## Hipk2, Homeodomain-interacting protein kinase 2 in Mus musculus

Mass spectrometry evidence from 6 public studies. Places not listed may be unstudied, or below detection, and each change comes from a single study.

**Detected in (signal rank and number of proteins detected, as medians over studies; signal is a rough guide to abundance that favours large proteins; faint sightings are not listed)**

- brain: rank 4800 of 8300 (1 study)

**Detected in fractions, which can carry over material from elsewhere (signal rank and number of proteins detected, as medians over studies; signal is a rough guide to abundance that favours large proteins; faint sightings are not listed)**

- embryonic stem cells, chromatin: rank 1800 of 7900 (1 study)

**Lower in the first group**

- primary cortical neurons cultured from E16.5 C57BL/6 mouse embryos | NMDA-induced chemical LTD vs untreated | 2.2-fold (n=4)

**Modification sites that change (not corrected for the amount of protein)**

- Y361 phosphorylation (Q9QZR5): mouse 3T3-L1 adipocytes differentiated in culture | TNF vs untreated, both insulin-stimulated | 1.5-fold lower (n=4)
- Y361 phosphorylation (Q9QZR5): mouse 3T3-L1 adipocytes differentiated in culture | TNF vs untreated, both unstimulated | 2.2-fold lower (n=4)
- Y361 phosphorylation (Q9QZR5): mouse Ba/F3 pro-B cells expressing JAK2 | EPO vs untreated, wild-type JAK2 | 1.7-fold higher (n=4)
- Y361 phosphotyrosine (Q9QZR5): mouse NMuMG mammary epithelial cells stably expressing the indicated construct | Fgfr2 lacking exon 18 vs full-length Fgfr2 | 2.3-fold lower (n=3)